# A0A3B6INL0, CBS domain-containing protein in Triticum aestivum

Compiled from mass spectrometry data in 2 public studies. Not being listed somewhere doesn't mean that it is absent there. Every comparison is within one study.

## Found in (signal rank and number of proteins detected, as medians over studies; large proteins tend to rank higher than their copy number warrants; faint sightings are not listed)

• leaf | #600 of 4100 (1 study)
• wheat flour | #740 of 1900 (1 study)
• sourdough bread (microbial community with Triticum aestivum) | #870 of 1800 (1 study)
• sourdough (microbial community with Triticum aestivum) | #1400 of 2500 (1 study)

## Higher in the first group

• leaves of hydroponically grown wheat seedlings (cultivar Leningradskaya 6); drought (20% PEG-6000, 8 days) vs control: 1.7-fold (n=3)